**Caenorhabditis elegans rpom-1 DNA-directed RNA polymerase [A5PEY3]**

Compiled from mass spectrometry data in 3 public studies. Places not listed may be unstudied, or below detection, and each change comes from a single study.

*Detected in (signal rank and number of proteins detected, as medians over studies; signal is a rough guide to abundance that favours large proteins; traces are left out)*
  young adult: #3600 of 5400 (1 study)

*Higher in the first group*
  ncl-1 RNAi vs control RNAi at adult day 6 — whole adult Caenorhabditis elegans worms fed E. coli HT115 — 1.7× (n=5)

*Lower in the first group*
  UV-B (60 mJ/cm2, 6 h) vs mock treatment — whole L1 larvae of Caenorhabditis elegans (wild type N2) — 1.6× (n=5)
  UV-B (60 mJ/cm2, 6 h) vs mock treatment — whole L1 larvae of Caenorhabditis elegans lin-52(n771) mutants — 1.6× (n=5)